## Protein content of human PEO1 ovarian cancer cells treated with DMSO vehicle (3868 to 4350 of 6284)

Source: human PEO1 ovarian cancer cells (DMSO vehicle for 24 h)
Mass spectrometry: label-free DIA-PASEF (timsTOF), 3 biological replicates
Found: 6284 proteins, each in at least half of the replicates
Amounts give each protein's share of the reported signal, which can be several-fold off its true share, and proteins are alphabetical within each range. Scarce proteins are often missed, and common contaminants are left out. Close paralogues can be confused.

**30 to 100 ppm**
ABHD17B
ADCK1
ADD3
ADGRG1
AKT1
ALAS1
AMIGO2
ANKFY1
ANKRD17
AP1S1
ATP6V1G1
C2orf69
CBX4
CDC42BPB
CDK2AP1
CDKAL1
CERT1
CHD8
CHMP2B
CLASP1
COMMD10
COMMD4
COPS6
CXADR
CYP4F3
DAAM1
DDX55
DERA
DHFR
DNPEP
DPP9
EIF4G3
ENO2
FNBP1L
GLRX2
GPS1
GUF1
GYS1
HAGHL
HGS
HMGCR
HSPG2
INSR
KIN
KNSTRN
LRRC40
LY75
MCRIP1
ME3
MPRIP
MTFMT
NBN
NIPA1
NSL1
NUTF2
OVCA2
PCF11
PCGF1
PDSS2
PEDS1
PIMREG
PLAA
PLEKHG3
PM20D2
PPP1CC
RAB32
REPS1
RSRC1
SERPINB7
SETD1A
SIRPA
SLC38A2
SLC39A6
SPTY2D1
STX6
SUMF1
SVIP
TAF4
TMEM97
TOMM34
TRIQK
UROD
WDFY3
YTHDF2
ZFX
ZNF414

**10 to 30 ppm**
AAGAB
AASS
ABCB10
ACACA
ACTN2
ACTN3
ACTR10
ADARB1
ADH5
ADISSP
AFAP1L2
AFG2A
AGFG1
AGL
ALG13
ALG8
ALG9
ANAPC1
ANKIB1
ANKRD28
ANKZF1
ANLN
AP1S3
APBB2
APOBEC3C
ARB2A
ARFGAP3
ARHGAP11A
ARHGAP29
ARHGEF2
ARHGEF6
ARPIN
ASAH1
ASCC3
ASNS
ATG3
ATP5MJ
ATP6V1F
ATP8B1
B3GNT2
BAG5
BAK1
BLMH
BLVRB
BLZF1
BMI1
BRD9
C1GALT1C1
C4A
CBLL1
CBR4
CCDC22
CCDC93
CCNB1
CCNL2
CCPG1
CD320
CD58
CDCA2
CDCA5
CDCA7L
CDIPT
CDK6
CEMIP2
CENPK
CENPU
CFAP45
CHD1L
CHMP3
CHMP5
CIAO2A
CIAO2B
CIAPIN1
CIP2A
CKAP2
CKS1B
CKS2
CLCN3
CLGN
CLP1
CNNM4
COASY
COG7
COL5A1
COMMD2
CPSF4
CRELD2
CTNNA2
CTNNAL1
CUTA
CYP20A1
DCAF7
DCAF8
DCK
DCTD
DCTN3
DDX19A
DGCR8
DHX16
DHX38
DHX57
DLG3
DLGAP5
DMAC2
DNAJB4
DPP7
DUSP11
ECT2
EEFSEC
EGLN1
EIF2AK4
EIF2B5
EIF2D
EIF3M
EMB
ENG
EPB41
EPB41L4B
EPS15L1
EXOC2
EXOC5
EXOSC8
FAM177A1
FAM83D
FARP2
FBXO28
FBXW11
FCF1
FERMT1
FMOD
FOXK2
FSAF1
FSTL1
FYN
GDPD3
GGA1
GINS3
GLUL
GMPR2
GNPDA1
GOLGA3
GORASP1
GPC6
GPR180
GRK2
GSTT2/GSTT2B
GTF2F1
GTF3C3
GYG1
HBS1L
HDGFL3
HERC4
HMGCL
HOMER1
HPCAL1
HSCB
HSD17B8
HSP90AB4P
HSPA14
IAH1
ICE1
ICMT
IFT140
IPO8
IQGAP3
IRF2BP1
IRF2BP2
IRF2BPL
ITPR2
ITPRID2
JADE3
KAT8
KIAA1671
KIF21A
KIRREL1
KLC1
KMT2C
LARP7
LGR4
LRRC57
LRRC8A
LRRC8C
LRRFIP1
LUZP1
MAGED1
MANEA
MAP7D3
MARCKS
MARK2
MED14
MED17
MEMO1
METTL13
METTL15
MIER1
MIS18A
MKKS
MON1B
MORF4L1
MRPL54
MRPS10
MT-ND5
MTCL1
MTFP1
MTG1
MTG2
MTIF3
MTRES1
NAA25
NACC1
NCAM1
NCOR1
NELFB
NELFCD
NOB1
NSRP1
NUFIP2
OCRL
OGFR
ORAI1
ORC2
ORC5
OSBPL10
PALM2AKAP2
PANX1
PAXBP1
PCYT1A
PDZD8
PEPD
PEX19
PFN2
PIK3R4
PIP5K1A
PLD3
PNKP
POLA1
POLG
POLG2
POLR2L
POM121
POM121C
POMT1
PPAT
PPID
PPIL2
PPIL3
PPP4C
PPP6R3
PRCC
PREP
PRKCD
PROCR
PRSS23
PRXL2C
PSMB3
PSMB8
PSMF1
PTCD1
PTP4A2
PTPRA
PUDP
PYURF
R3HCC1
RAB17
RAI1
RAI14
RASSF8
RBM33
RECQL5
RELA
RFK
RFTN1
RIC8A
RIDA
RIOK2
RNASEH2A
RNPC3
ROCK1
RPP25
RPS10P5
RPUSD2
SAE1
SAMD1
SAP30
SCML2
SELENON
SEMA7A
SENP2
SERINC3
SETD3
SH3GL1
SH3GLB2
SIRT5
SIX4
SLC1A4
SLC25A16
SLC25A20
SLC25A39
SLC25A51
SLC2A6
SLC38A10
SLC38A9
SLC4A10
SMAD2
SMARCAD1
SMG6
SMIM13
SMPDL3B
SMS
SNCG
SNX1
SNX12
SNX14
SPAG5
SPC25
SPECC1
SPECC1L
SRA1
SRPK2
ST13
STAMBP
STIM2
STK10
STK11
SUGT1
SURF6
SUZ12
TAF8
TASOR2
TAX1BP1
TBC1D10B
TBC1D15
TBC1D5
TBC1D9B
TBK1
TENT4B
TERF2IP
TGFB1I1
TGIF1
THAP12
THOP1
TKFC
TM9SF1
TMEM106B
TMEM115
TMEM126B
TMEM230
TMEM263
TMEM59
TMEM63A
TMEM87B
TMEM9B
TMT1A
TNFRSF10B
TNPO3
TP53I11
TRAPPC1
TRIM27
TRIP4
TRMT1L
TSPAN14
TTC19
TTI1
TUBD1
TXNDC15
TYSND1
UBAP2L
UBE2H
UBE2O
UBE2Q1
UBE2T
UBL4A
UBQLN2
UEVLD
UHRF2
ULBP3
UQCRFS1P1
USP3
USP33
UTP23
VPS41
VPS52
WASHC2C
WASHC4
WASHC5
WDHD1
WRNIP1
WWTR1
YTHDC2
YTHDF3
ZC3H4
ZFC3H1
ZFP64
ZNF532
ZNF581
ZNRD2
ZPR1